# IGKV2D-29 – Immunoglobulin kappa variable 2D-29, Homo sapiens

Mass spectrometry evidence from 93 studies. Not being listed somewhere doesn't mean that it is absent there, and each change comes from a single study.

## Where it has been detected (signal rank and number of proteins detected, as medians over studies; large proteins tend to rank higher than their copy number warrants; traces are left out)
• synovial fluid: no. 26 of 310 (1 study)
• blood plasma (Homo sapiens with Severe acute respiratory syndrome coronavirus 2): no. 35 of 290 (1 study)
• nasal secretions: no. 99 of 1400 (1 study)
• tear fluid: no. 170 of 2700 (4 studies, 39 to 1000)
• urine: no. 150 of 1700 (6 studies, 48 to 370)
• follicular fluid: no. 130 of 590 (2 studies, 120 to 140)
• myocardium: no. 410 of 6000 (1 study)
• vitreous humor: no. 140 of 610 (2 studies, 77 to 200)
• head and neck squamous cell carcinoma tumor: no. 540 of 9200 (1 study)
• blood serum: no. 120 of 400 (9 studies, middle half 41 to 220)
• carotid atherosclerotic plaque: no. 440 of 4400 (1 study)
• blood plasma: no. 130 of 370 (31 studies, middle half 48 to 180)
• cerebrospinal fluid: no. 220 of 920 (9 studies, middle half 120 to 450)
• exhaled breath condensate (Homo sapiens with Mycobacterium tuberculosis): no. 160 of 240 (1 study)
• exhaled breath condensate: no. 180 of 270 (1 study)
• anterior lens capsule: no. 1100 of 5500 (1 study)
• saliva: no. 510 of 770 (1 study)
• sural nerve: no. 590 of 920 (1 study)
• drain fluid: no. 760 of 1500 (1 study)
• semen: no. 870 of 1800 (1 study)
• gingival crevicular fluid (Homo sapiens with microbial community): no. 1100 of 2500 (1 study)
• adrenal gland: no. 1800 of 6300 (1 study)
• left ventricle: no. 1700 of 5500 (2 studies, 1500 to 1900)
• exocrine pancreas parenchyma: no. 1100 of 2500 (1 study)
• lung: no. 2200 of 6900 (2 studies, 1300 to 3200)
• lung tumor: no. 2500 of 6800 (2 studies, 880 to 4100)
• uterine fluid: no. 1600 of 2400 (1 study)
• esophagus: no. 2800 of 6000 (1 study)
• kidney: no. 3700 of 6400 (1 study)
• right atrium: no. 3500 of 5200 (1 study)

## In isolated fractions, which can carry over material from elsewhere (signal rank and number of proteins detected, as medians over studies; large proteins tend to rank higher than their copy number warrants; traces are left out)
• blood plasma, perchloric acid-soluble fraction: no. 83 of 660 (1 study)
• blood plasma, depleted of abundant proteins: no. 170 of 1600 (5 studies, 120 to 610)
• urine, extracellular vesicles: no. 420 of 2800 (2 studies, 92 to 740)

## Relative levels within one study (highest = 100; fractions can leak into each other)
• fractions of blood plasma: whole 100, extracellular vesicles 51, depleted of abundant proteins 6

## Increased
• urine of adult people | CKD stage 3 vs healthy controls | 3.3× (n=6)
• urine of adult people | CKD stage 5 vs healthy controls | 3.5× (n=6)
• urine of adult people | CKD stage 5 vs CKD stage 1 | 2.2× (n=9)
• urine of people in living kidney transplantation | recipients 4 weeks after transplantation vs donors before transplantation | 5.4× (n=23)
• urine of people in living kidney transplantation | recipients 1 year after transplantation vs donors before transplantation | 5.5× (n=4)
• tissue-engineered human veins | reconditioning with whole blood vs decellularized | 4.4× (n=15)

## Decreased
• adrenal gland tissue from children | adrenocortical tumour vs normal adrenal tissue | 1.7× (n=32)
• large extracellular vesicles isolated from blood plasma of healthy adults | 7 days storage vs immediate processing, citrate tube | 2.9× (n=3)